**Arabidopsis thaliana ABC transporter I family member 1 (ABCI1)**

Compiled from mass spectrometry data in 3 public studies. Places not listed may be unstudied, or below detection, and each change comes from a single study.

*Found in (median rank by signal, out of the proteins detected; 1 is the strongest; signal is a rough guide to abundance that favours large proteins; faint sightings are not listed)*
  whole plant  rank 6700 of 10000 (1 study)

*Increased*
  lon1-1 mutant vs wild type Col-0, in 8-day-old dark-grown seedlings of Arabidopsis thaliana: 8.4-fold (n=3)

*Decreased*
  phosphate vs phosphate-starved, in Arabidopsis thaliana suspension cell cultures: 2.1-fold (n=4)